Drosophila melanogaster Uncharacterized protein, isoform B (Dmel\CG9915)

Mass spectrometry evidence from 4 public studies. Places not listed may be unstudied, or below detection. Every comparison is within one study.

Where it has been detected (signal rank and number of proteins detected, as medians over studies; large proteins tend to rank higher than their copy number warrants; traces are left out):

- embryo [no. 1100 of 1600 (1 study)]
- prepupa [no. 4600 of 6900 (1 study)]

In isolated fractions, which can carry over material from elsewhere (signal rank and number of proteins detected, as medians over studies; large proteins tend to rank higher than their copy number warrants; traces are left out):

- L2-4 cells, final pellet [no. 680 of 3300 (1 study)]

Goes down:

- P. entomophila infection (6 h) vs uninfected [dissected guts of adult male Drosophila melanogaster]: 1.6-fold (n=5)
- P. entomophila infection (16 h) vs uninfected [dissected guts of adult male Drosophila melanogaster]: 1.8-fold (n=5)
- P. entomophila infection (16 h) vs uninfected [dissected guts of adult female Drosophila melanogaster]: 2.2-fold (n=5)